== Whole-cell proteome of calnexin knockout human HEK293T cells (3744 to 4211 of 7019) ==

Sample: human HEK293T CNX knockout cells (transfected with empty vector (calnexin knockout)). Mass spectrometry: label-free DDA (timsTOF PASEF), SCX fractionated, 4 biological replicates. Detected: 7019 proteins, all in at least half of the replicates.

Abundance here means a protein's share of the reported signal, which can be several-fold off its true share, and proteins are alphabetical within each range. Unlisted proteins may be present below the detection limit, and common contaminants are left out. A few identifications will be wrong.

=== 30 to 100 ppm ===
  ATP-binding cassette sub-family B member 10, mitochondrial (ABCB10)
  Multidrug resistance-associated protein 1 (ABCC1)
  Alpha/beta hydrolase domain-containing protein 17B (ABHD17B)
  BRISC complex subunit Abraxas 2 (ABRAXAS2)
  Acyl-CoA dehydrogenase family member 11 (ACAD11)
  Short-chain specific acyl-CoA dehydrogenase, mitochondrial (ACADS)
  A disintegrin and metalloproteinase with thrombospondin motifs 1 (ADAMTS1)
  tRNA-specific adenosine deaminase 2 (ADAT2)
  Adhesion G protein-coupled receptor L2 (ADGRL2)
  2-aminoethanethiol dioxygenase (ADO)
  Aftiphilin (AFTPH)
  1-acyl-sn-glycerol-3-phosphate acyltransferase epsilon (AGPAT5)
  AFG2-interacting ribosome maturation factor (AIRIM)
  A-kinase anchor protein 1, mitochondrial (AKAP1)
  A-kinase anchor protein 17A (AKAP17A)
  E3 ubiquitin-protein ligase AMFR (AMFR)
  AMP deaminase 2 (AMPD2)
  Amphiphysin (AMPH)
  Ankyrin repeat and LEM domain-containing protein 2 (ANKLE2)
  AP-4 complex subunit beta-1 (AP4B1)
  ADP-ribosylation factor GTPase-activating protein 3 (ARFGAP3)
  Rho guanine nucleotide exchange factor 18 (ARHGEF18)
  ADP-ribosylation factor-like protein 2-binding protein (ARL2BP)
  ADP-ribosylation factor-like protein 6 (ARL6)
  Armadillo repeat-containing protein 10 (ARMC10)
  Armadillo repeat-containing protein 7 (ARMC7)
  Beta-arrestin-2 (ARRB2)
  Protein ARV1 (ARV1)
  Histone chaperone ASF1A (ASF1A)
  Activating transcription factor 7-interacting protein 1 (ATF7IP)
  Autophagy protein 5 (ATG5)
  Serine/threonine-protein kinase ATR (ATR)
  Late secretory pathway protein AVL9 homolog (AVL9)
  Beta-1,3-glucosyltransferase (B3GLCT)
  Bcl-2-like protein 13 (BCL2L13)
  Myc box-dependent-interacting protein 1 (BIN1)
  Baculoviral IAP repeat-containing protein 5 (BIRC5)
  Biogenesis of lysosome-related organelles complex 1 subunit 3 (BLOC1S3)
  Ribosome biogenesis protein BMS1 homolog (BMS1)
  Vesicle transport protein SEC20 (BNIP1)
  Mitotic checkpoint serine/threonine-protein kinase BUB1 beta (BUB1B)
  Splicing factor Cactin (CACTIN)
  Calcium/calmodulin-dependent protein kinase type 1 (CAMK1)
  Guided entry of tail-anchored proteins factor CAMLG (CAMLG)
  Adenylyl cyclase-associated protein 2 (CAP2)
  Peripheral plasma membrane protein CASK (CASK)
  Caspase-2 (CASP2)
  Caspase-9 (CASP9)
  Coiled-coil domain-containing protein 12 (CCDC12)
  CD99 antigen (CD99)
  Cell division cycle-associated protein 3 (CDCA3)
  Sororin (CDCA5)
  Borealin (CDCA8)
  Cyclin-dependent kinase 8 (CDK8)
  Cyclin-dependent kinase 4 inhibitor C (CDKN2C)
  Cerebellar degeneration-related protein 2 (CDR2)
  Centrosomal protein of 55 kDa (CEP55)
  Chromosome alignment-maintaining phosphoprotein 1 (CHAMP1)
  Small ribosomal subunit protein mS37 (CHCHD1)
  Chromodomain-helicase-DNA-binding protein 3 (CHD3)
  Chromodomain-helicase-DNA-binding protein 7 (CHD7)
  Chromodomain-helicase-DNA-binding protein 8 (CHD8)
  Protein Churchill (CHURC1)
  CAP-Gly domain-containing linker protein 1 (CLIP1)
  Clathrin heavy chain 2 (CLTCL1)
  N-acylneuraminate cytidylyltransferase (CMAS)
  Metal transporter CNNM4 (CNNM4)
  Conserved oligomeric Golgi complex subunit 1 (COG1)
  COMM domain-containing protein 5 (COMMD5)
  COMM domain-containing protein 6 (COMMD6)
  Coordinator of PRMT5 and differentiation stimulator (COPRS)
  Atypical kinase COQ8B, mitochondrial (COQ8B)
  Coronin-1A (CORO1A)
  Serine/threonine-protein phosphatase CPPED1 (CPPED1)
  Cellular retinoic acid-binding protein 2 (CRABP2)
  Death domain-containing protein CRADD (CRADD)
  Carnitine O-acetyltransferase (CRAT)
  DNA-directed RNA polymerase III subunit RPC9 (CRCP)
  CREB-binding protein (CREBBP)
  Casein kinase I isoform epsilon (CSNK1E)
  Casein kinase I isoform gamma-3 (CSNK1G3)
  Cytoplasmic tRNA 2-thiolation protein 1 (CTU1)
  Homeobox protein cut-like 1 (CUX1)
  CXXC-type zinc finger protein 1 (CXXC1)
  Cytoplasmic FMR1-interacting protein 2 (CYFIP2)
  Dephospho-CoA kinase domain-containing protein (DCAKD)
  Probable ATP-dependent RNA helicase DDX27 (DDX27)
  C-myc promoter-binding protein (DENND4A)
  Deubiquitinase DESI2 (DESI2)
  Dihydroorotate dehydrogenase (quinone), mitochondrial (DHODH)
  Dehydrogenase/reductase SDR family member 4 (DHRS4)
  Protein diaphanous homolog 2 (DIAPH2)
  Divergent protein kinase domain 2A (DIPK2A)
  Dolichyldiphosphatase 1 (DOLPP1)
  Protein DPCD (DPCD)
  2-(3-amino-3-carboxypropyl)histidine synthase subunit 1 (DPH1)
  Dipeptidyl peptidase 9 (DPP9)
  Kinetochore-associated protein DSN1 homolog (DSN1)
  tRNA-dihydrouridine(20) synthase [NAD(P)+]-like (DUS2)
  Dymeclin (DYM)
  Transcription factor E2F3 (E2F3)
  Endothelin-converting enzyme 1 (ECE1)
  Protein ECT2 (ECT2)
  Erythroid differentiation-related factor 1 (EDRF1)
  Engulfment and cell motility protein 2 (ELMO2)
  ER membrane protein complex subunit 8 (EMC8)
  Ectonucleotide pyrophosphatase/phosphodiesterase family member 1 (ENPP1)
  Band 4.1-like protein 5 (EPB41L5)
  Epidermal growth factor receptor kinase substrate 8 (EPS8)
  GTPase Era, mitochondrial (ERAL1)
  Endoplasmic reticulum-Golgi intermediate compartment protein 2 (ERGIC2)
  Endoplasmic reticulum lectin 1 (ERLEC1)
  Separin (ESPL1)
  Exonuclease 3'-5' domain-containing protein 2 (EXD2)
  Acyl-CoA 6-desaturase (FADS2)
  Protein FAM107B (FAM107B)
  Protein FAM234A (FAM234A)
  Protein FAM83D (FAM83D)
  Squalene synthase (FDFT1)
  FIGNL1-interacting regulator of recombination and mitosis (FIRRM)
  Flotillin-2 (FLOT2)
  FLYWCH family member 2 (FLYWCH2)
  Formin-binding protein 4 (FNBP4)
  Focadhesin (FOCAD)
  Folylpolyglutamate synthase, mitochondrial (FPGS)
  Frataxin, mitochondrial (FXN)
  Cyclin-G-associated kinase (GAK)
  Galactose-1-phosphate uridylyltransferase (GALT)
  Grancalcin (GCA)
  Glutamate--cysteine ligase catalytic subunit (GCLC)
  ADP-ribosylation factor-binding protein GGA2 (GGA2)
  ADP-ribosylation factor-binding protein GGA3 (GGA3)
  Beta-galactosidase-1-like protein 2 (GLB1L2)
  mRNA export factor GLE1 (GLE1)
  Geminin (GMNN)
  Guanine nucleotide-binding protein G(q) subunit alpha (GNAQ)
  Dihydroxyacetone phosphate acyltransferase (GNPAT)
  G patch domain-containing protein 4 (GPATCH4)
  G-protein-signaling modulator 1 (GPSM1)
  GRIP1-associated protein 1 (GRIPAP1)
  Progranulin (GRN)
  Glutathione S-transferase C-terminal domain-containing protein (GSTCD)
  Putative GTP-binding protein 6 (GTPBP6)
  Translation factor GUF1, mitochondrial (GUF1)
  HAUS augmin-like complex subunit 3 (HAUS3)
  HAUS augmin-like complex subunit 5 (HAUS5)
  HEAT repeat-containing protein 6 (HEATR6)
  Probable helicase with zinc finger domain (HELZ)
  E3 ubiquitin-protein ligase HERC2 (HERC2)
  HIG1 domain family member 1A, mitochondrial (HIGD1A)
  Homeobox protein Hox-B6 (HOXB6)
  Homeobox protein Hox-D8 (HOXD8)
  Hippocalcin-like protein 1 (HPCAL1)
  BLOC-2 complex member HPS6 (HPS6)
  Putative heat shock protein HSP 90-alpha A4 (HSP90AA4P)
  Heat shock 70 kDa protein 1-like (HSPA1L)
  Interferon-related developmental regulator 2 (IFRD2)
  Intraflagellar transport protein 25 homolog (IFT25)
  Inhibitor of nuclear factor kappa-B kinase subunit beta (IKBKB)
  NF-kappa-B essential modulator (IKBKG)
  Protein IMPACT (IMPACT)
  Alpha-internexin (INA)
  Inhibitor of growth protein 3 (ING3)
  Inositol polyphosphate-4-phosphatase type I A (INPP4A)
  Integrator complex subunit 8 (INTS8)
  Iron-sulfur cluster assembly enzyme ISCU (ISCU)
  Inositol-trisphosphate 3-kinase C (ITPKC)
  Intersectin-2 (ITSN2)
  Protein jagunal homolog 1 (JAGN1)
  2-oxoglutarate and iron-dependent oxygenase JMJD4 (JMJD4)
  Histone acetyltransferase KAT8 (KAT8)
  Katanin p60 ATPase-containing subunit A-like 1 (KATNAL1)
  KH homology domain-containing protein 4 (KHDC4)
  Kinesin-like protein KIF20A (KIF20A)
  Kinesin-like protein KIF21A (KIF21A)
  Kinesin-like protein KIF3B (KIF3B)
  Kelch domain-containing protein 4 (KLHDC4)
  Killer cell lectin-like receptor subfamily G member 2 (KLRG2)
  Kinetochore-associated protein 1 (KNTC1)
  Protein KRI1 homolog (KRI1)
  LINE-1 retrotransposable element ORF1 protein (L1RE1)
  Trans-3-hydroxy-L-proline dehydratase (L3HYPDH)
  Inner nuclear membrane protein Man1 (LEMD3)
  RNA polymerase-associated protein LEO1 (LEO1)
  Galectin-related protein (LGALSL)
  LIM domain kinase 2 (LIMK2)
  Lipase maturation factor 2 (LMF2)
  LIM domain only protein 7 (LMO7)
  Lon protease homolog 2, peroxisomal (LONP2)
  LON peptidase N-terminal domain and RING finger protein 2 (LONRF2)
  Acyl-CoA:lysophosphatidylglycerol acyltransferase 1 (LPGAT1)
  Prolow-density lipoprotein receptor-related protein 1 (LRP1)
  LYR motif-containing protein 2 (LYRM2)
  Complex III assembly factor LYRM7 (LYRM7)
  MAP kinase-activating death domain protein (MADD)
  Melanoma-associated antigen D1 (MAGED1)
  m-AAA protease-interacting protein 1, mitochondrial (MAIP1)
  Dual specificity mitogen-activated protein kinase kinase 6 (MAP2K6)
  Mitogen-activated protein kinase kinase kinase 2 (MAP3K2)
  MAP7 domain-containing protein 1 (MAP7D1)
  Mitogen-activated protein kinase 12 (MAPK12)
  Mitogen-activated protein kinase 9 (MAPK9)
  Methionine--tRNA ligase, mitochondrial (MARS2)
  Membrane-bound acylglycerophosphatidylinositol O-acyltransferase MBOAT7 (MBOAT7)
  Mediator of RNA polymerase II transcription subunit 1 (MED1)
  Mediator of RNA polymerase II transcription subunit 23 (MED23)
  Mediator of RNA polymerase II transcription subunit 25 (MED25)
  Mediator of RNA polymerase II transcription subunit 8 (MED8)
  tRNA N(3)-cytidine methyltransferase METTL2B (METTL2B)
  Microfibrillar-associated protein 1 (MFAP1)
  Mitofusin-2 (MFN2)
  MAX gene-associated protein (MGA)
  [F-actin]-monooxygenase MICAL3 (MICAL3)
  Mid1-interacting protein 1 (MID1IP1)
  Mitochondrial intermediate peptidase (MIPEP)
  Mis18-binding protein 1 (MIS18BP1)
  Molybdenum cofactor sulfurase (MOCOS)
  ATPase MORC2 (MORC2)
  Mannose-P-dolichol utilization defect 1 protein (MPDU1)
  Myosin phosphatase Rho-interacting protein (MPRIP)
  Translation initiation factor IF-2, mitochondrial (MTIF2)
  Phosphatidylinositol-3,5-bisphosphate 3-phosphatase MTMR3 (MTMR3)
  Multivesicular body subunit 12A (MVB12A)
  Myeloid-associated differentiation marker (MYADM)
  N-alpha-acetyltransferase 38, NatC auxiliary subunit (NAA38)
  Nucleus accumbens-associated protein 1 (NACC1)
  N-acetyl-D-glucosamine kinase (NAGK)
  Asparaginyl-tRNA synthetase (NARS2)
  Neurobeachin (NBEA)
  Nibrin (NBN)
  Neural cell adhesion molecule 1 (NCAM1)
  Condensin-2 complex subunit G2 (NCAPG2)
  Nuclear cap-binding protein subunit 2 (NCBP2)
  Nuclear receptor coactivator 3 (NCOA3)
  NADH dehydrogenase [ubiquinone] 1 alpha subcomplex subunit 3 (NDUFA3)
  NADH dehydrogenase (ubiquinone) complex I, assembly factor 6 (NDUFAF6)
  Nectin-2 (NECTIN2)
  Protein NEDD1 (NEDD1)
  Nuclear factor NF-kappa-B p105 subunit (NFKB1)
  Na(+)/H(+) exchange regulatory cofactor NHE-RF2 (NHERF2)
  Nitric oxide-associated protein 1 (NOA1)
  BOS complex subunit NOMO2 (NOMO2/NOMO3)
  H/ACA ribonucleoprotein complex subunit 3 (NOP10)
  Neuroplastin (NPTN)
  COUP transcription factor 2 (NR2F2)
  Nuclear receptor-binding factor 2 (NRBF2)
  Kinetochore-associated protein NSL1 homolog (NSL1)
  E3 SUMO-protein ligase NSE2 (NSMCE2)
  Non-structural maintenance of chromosomes element 3 homolog (NSMCE3)
  28S rRNA (cytosine-C(5))-methyltransferase (NSUN5)
  7-methylguanosine phosphate-specific 5'-nucleotidase (NT5C3B)
  Iron-sulfur cluster transfer protein NUBPL (NUBPL)
  Occludin (OCLN)
  Origin recognition complex subunit 1 (ORC1)
  Oxysterol-binding protein-related protein 11 (OSBPL11)
  Oxysterol-binding protein-related protein 2 (OSBPL2)
  Oxysterol-binding protein-related protein 6 (OSBPL6)
  Protein kinase C and casein kinase substrate in neurons protein 3 (PACSIN3)
  Palladin (PALLD)
  Partitioning defective 6 homolog beta (PARD6B)
  Beta-parvin (PARVB)
  PAX3- and PAX7-binding protein 1 (PAXBP1)
  Protein polybromo-1 (PBRM1)
  Pre-B-cell leukemia transcription factor 2 (PBX2)
  Polycomb group RING finger protein 6 (PCGF6)
  Pericentriolar material 1 protein (PCM1)
  Programmed cell death protein 4 (PDCD4)
  Protein disulfide-isomerase A5 (PDIA5)
  PDZ and LIM domain protein 3 (PDLIM3)
  PDZ and LIM domain protein 7 (PDLIM7)
  Phosphatidylinositol 4-kinase beta (PI4KB)
  GPI ethanolamine phosphate transferase 2, catalytic subunit (PIGG)
  Phosphatidylinositol 4-phosphate 3-kinase C2 domain-containing subunit alpha (PIK3C2A)
  Phosphoinositide 3-kinase regulatory subunit 4 (PIK3R4)
  Phosphatidylinositol 5-phosphate 4-kinase type-2 alpha (PIP4K2A)
  E3 ubiquitin-protein ligase Praja-2 (PJA2)
  Plakophilin-2 (PKP2)
  Pleckstrin homology domain-containing family A member 5 (PLEKHA5)
  Pleckstrin homology domain-containing family F member 2 (PLEKHF2)
  DNA polymerase delta subunit 3 (POLD3)
  DNA polymerase subunit gamma-1 (POLG)
  DNA-directed RNA polymerase III subunit RPC5 (POLR3E)
  POU domain, class 2, transcription factor 1 (POU2F1)
  Phosphopantothenoylcysteine decarboxylase (PPCDC)
  Periphilin-1 (PPHLN1)
  Peptidyl-prolyl cis-trans isomerase G (PPIG)
  RING-type E3 ubiquitin-protein ligase PPIL2 (PPIL2)
  Serine/threonine-protein phosphatase 2A 56 kDa regulatory subunit epsilon isoform (PPP2R5E)
  Serine/threonine-protein phosphatase 4 regulatory subunit 3B (PPP4R3B)
  5'-AMP-activated protein kinase catalytic subunit alpha-1 (PRKAA1)
  5'-AMP-activated protein kinase catalytic subunit alpha-2 (PRKAA2)
  cAMP-dependent protein kinase type II-beta regulatory subunit (PRKAR2B)
  Serine/threonine-protein kinase D2 (PRKD2)
  Mitochondrial ribonuclease P catalytic subunit (PRORP)
  Proteasome assembly chaperone 2 (PSMG2)
  Polypyrimidine tract-binding protein 3 (PTBP3)
  Phosphatidylserine synthase 1 (PTDSS1)
  Phosphatidylglycerophosphatase and protein-tyrosine phosphatase 1 (PTPMT1)
  Tyrosine-protein phosphatase non-receptor type 13 (PTPN13)
  Receptor-type tyrosine-protein phosphatase F (PTPRF)
  Poliovirus receptor (PVR)
  Pyridine nucleotide-disulfide oxidoreductase domain-containing protein 1 (PYROXD1)
  Ras-related protein Rab-13 (RAB13)
  Rab GTPase-binding effector protein 1 (RABEP1)
  Rab GTPase-activating protein 1-like (RABGAP1L)
  DNA repair protein RAD51 homolog 3 (RAD51C)
  Helicase ARIP4 (RAD54L2)
  Ran-binding protein 6 (RANBP6)
  Ras-related protein Rap-2b (RAP2B)
  Ras GTPase-activating protein 2 (RASA2)
  Ras association domain-containing protein 2 (RASSF2)
  RNA-binding protein 33 (RBM33)
  RNA-binding protein 5 (RBM5)
  Proto-oncogene c-Rel (REL)
  Reelin (RELN)
  DNA-binding protein REPIN1 (REPIN1)
  Regulator of G-protein signaling 10 (RGS10)
  Rho-related GTP-binding protein RhoB (RHOB)
  Serine/threonine-protein kinase RIO2 (RIOK2)
  Ribosomal oxygenase 2 (RIOX2)
  Regulator of microtubule dynamics protein 3 (RMDN3)
  E3 ubiquitin-protein ligase RNF138 (RNF138)
  E3 ubiquitin-protein ligase RNF25 (RNF25)
  Protein XRP2 (RP2)
  Ribosome production factor 2 homolog (RPF2)
  Active regulator of SIRT1 (RPS19BP1)
  Regulatory-associated protein of mTOR (RPTOR)
  RUS family member 1 (RUSF1)
  Sacsin (SACS)
  Spindle assembly abnormal protein 6 homolog (SASS6)
  DNA-binding protein SATB1 (SATB1)
  Selenocysteine insertion sequence-binding protein 2 (SECISBP2)
  Leukocyte elastase inhibitor (SERPINB1)
  N-sulphoglucosamine sulphohydrolase (SGSH)
  SH3 and PX domain-containing protein 2B (SH3PXD2B)
  E3 ubiquitin-protein ligase SH3RF1 (SH3RF1)
  NAD-dependent protein deacylase sirtuin-5, mitochondrial (SIRT5)
  Spindle and kinetochore-associated protein 3 (SKA3)
  SLAIN motif-containing protein 1 (SLAIN1)
  Proton-coupled zinc antiporter SLC30A9, mitochondrial (SLC30A9)
  Solute carrier family 35 member F2 (SLC35F2)
  Sodium-dependent multivitamin transporter (SLC5A6)
  Sodium/hydrogen exchanger 6 (SLC9A6)
  SAFB-like transcription modulator (SLTM)
  Stromal membrane-associated protein 2 (SMAP2)
  SWI/SNF-related matrix-associated actin-dependent regulator of chromatin subfamily D member 1 (SMARCD1)
  Structural maintenance of chromosomes protein 5 (SMC5)
  Guanine nucleotide exchange protein SMCR8 (SMCR8)
  Nonsense-mediated mRNA decay factor SMG5 (SMG5)
  Nonsense-mediated mRNA decay factor SMG9 (SMG9)
  Protein-lysine N-trimethyltransferase SMYD5 (SMYD5)
  Sorting nexin-7 (SNX7)
  Sperm-associated antigen 1 (SPAG1)
  Sperm-associated antigen 5 (SPAG5)
  Spindlin interactor and repressor of chromatin-binding protein (SPINDOC)
  SPRY domain-containing protein 4 (SPRYD4)
  Protein SPT2 homolog (SPTY2D1)
  Sequestosome-1 (SQSTM1)
  Microtubule nucleation factor SSNA1 (SSNA1)
  Stromal interaction molecule 1 (STIM1)
  Serine/threonine-protein kinase 10 (STK10)
  Serine/threonine-protein kinase 3 (STK3)
  Serine/threonine-protein kinase 38-like (STK38L)
  Syntaxin-10 (STX10)
  Syntaxin-18 (STX18)
  Suppressor of fused homolog (SUFU)
  Nesprin-2 (SYNE2)
  Transcriptional adapter 2-beta (TADA2B)
  Transcription initiation factor TFIID subunit 2 (TAF2)
  TBC1 domain family member 23 (TBC1D23)
  TBC1 domain family member 5 (TBC1D5)
  Transducin beta-like protein 3 (TBL3)
  Transcription elongation factor A N-terminal and central domain-containing protein 2 (TCEANC2)
  Tyrosyl-DNA phosphodiesterase 1 (TDP1)
  Tudor domain-containing protein 7 (TDRD7)
  Tudor and KH domain-containing protein (TDRKH)
  Tubulin epsilon and delta complex protein 2 (TEDC2)
  Transcription elongation factor, mitochondrial (TEFM)
  Threonine synthase-like 1 (THNSL1)
  Mitochondrial import inner membrane translocase subunit Tim29 (TIMM29)
  TIMELESS-interacting protein (TIPIN)
  Tight junction protein 2 (TJP2)
  Protein TMED8 (TMED8)
  Transmembrane protein 192 (TMEM192)
  Membralin (TMEM259)
  Transmembrane protein 263 (TMEM263)
  Transmembrane protein 65 (TMEM65)
  TRAF2 and NCK-interacting protein kinase (TNIK)
  182 kDa tankyrase-1-binding protein (TNKS1BP1)
  Target of EGR1 protein 1 (TOE1)
  TOM1-like protein 1 (TOM1L1)
  DNA topoisomerase 3-beta-1 (TOP3B)
  Torsin-1A (TOR1A)
  Apoptosis-stimulating of p53 protein 2 (TP53BP2)
  Quinone oxidoreductase PIG3 (TP53I3)
  TNF receptor-associated factor 2 (TRAF2)
  TNF receptor-associated factor 6 (TRAF6)
  Translocating chain-associated membrane protein 1 (TRAM1)
  Trafficking protein particle complex subunit 11 (TRAPPC11)
  Trafficking protein particle complex subunit 8 (TRAPPC8)
  E3 ubiquitin-protein ligase TRIM65 (TRIM65)
  CCA tRNA nucleotidyltransferase 1, mitochondrial (TRNT1)
  Tuberin (TSC2)
  Tetraspanin-3 (TSPAN3)
  Tetratricopeptide repeat protein 13 (TTC13)
  Tetratricopeptide repeat protein 28 (TTC28)
  Transcription termination factor 2 (TTF2)
  Tubulin alpha-4A chain (TUBA4A)
  Tumor suppressor candidate 2 (TUSC2)
  Thioredoxin domain-containing protein 11 (TXNDC11)
  Thioredoxin-like protein 4B (TXNL4B)
  Ubiquitin-conjugating enzyme E2 B (UBE2B)
  Ubiquitin-protein ligase E3A (UBE3A)
  Nucleolar transcription factor 1 (UBTF)
  Uridine-cytidine kinase-like 1 (UCKL1)
  Serine/threonine-protein kinase ULK3 (ULK3)
  Protein unc-119 homolog B (UNC119B)
  Uracil-DNA glycosylase (UNG)
  Uracil phosphoribosyltransferase homolog (UPRT)
  Ubiquinol-cytochrome c reductase complex assembly factor 1 (UQCC1)
  Ubiquinol-cytochrome-c reductase complex assembly factor 3 (UQCC3)
  Unconventional prefoldin RPB5 interactor 1 (URI1)
  Ubiquitin carboxyl-terminal hydrolase 25 (USP25)
  Ubiquitin carboxyl-terminal hydrolase 33 (USP33)
  Something about silencing protein 10 (UTP3)
  Vacuolar ATPase assembly protein VMA22 (VMA22)
  Vacuolar protein sorting-associated protein 16 homolog (VPS16)
  Vacuolar protein sorting-associated protein 26B (VPS26B)
  Vacuolar protein sorting-associated protein 33B (VPS33B)
  Syndetin (VPS50)
  WD repeat-containing protein 41 (WDR41)
  Exportin-6 (XPO6)
  5'-3' exoribonuclease 1 (XRN1)
  Tyrosine-protein kinase Yes (YES1)
  3'-5' RNA helicase YTHDC2 (YTHDC2)
  E3 SUMO-protein ligase ZBED1 (ZBED1)
  Zinc finger and BTB domain-containing protein 21 (ZBTB21)
  Zinc finger C3H1 domain-containing protein (ZFC3H1)
  Zinc finger CCCH-type with G patch domain-containing protein (ZGPAT)
  Zinc finger matrin-type protein 2 (ZMAT2)
  Zinc finger MYM-type protein 6 (ZMYM6)
  Zinc finger protein 318 (ZNF318)
  Zinc finger protein 703 (ZNF703)
  Zinc finger HIT domain-containing protein 3 (ZNHIT3)
  ZZ-type zinc finger-containing protein 3 (ZZZ3)

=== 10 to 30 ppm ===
  MICOS complex subunit MIC27 (APOOL)
  LisH domain-containing protein ARMC9 (ARMC9)
  Bcl-2 homologous antagonist/killer (BAK1)
  B-cell lymphoma/leukemia 10 (BCL10)
  Ribosome biogenesis protein BRX1 homolog (BRIX1)
  Cyclin-D1-binding protein 1 (CCNDBP1)
  Deoxyribonuclease-2-alpha (DNASE2)
  Diphthine methyltransferase (DPH7)
  Protein LRATD2 (LRATD2)
  Mediator of RNA polymerase II transcription subunit 19 (MED19)
  Small ribosomal subunit protein bS6m (MRPS6)
  Myb-related protein B (MYBL2)
  Programmed cell death protein 2 (PDCD2)
  CDP-diacylglycerol--glycerol-3-phosphate 3-phosphatidyltransferase, mitochondrial (PGS1)
  Phosphorylase b kinase regulatory subunit alpha, skeletal muscle isoform (PHKA1)
  Ran guanine nucleotide release factor (RANGRF)
  Ribosomal protein S6 kinase alpha-5 (RPS6KA5)
  Lysine-specific demethylase 9 (RSBN1)
  Sushi domain-containing protein 5 (SUSD5)
  Protein O-mannosyl-transferase TMTC3 (TMTC3)
  Ubiquitin carboxyl-terminal hydrolase 47 (USP47)
  DNA repair protein XRCC3 (XRCC3)
  Zinc finger protein 512B (ZNF512B)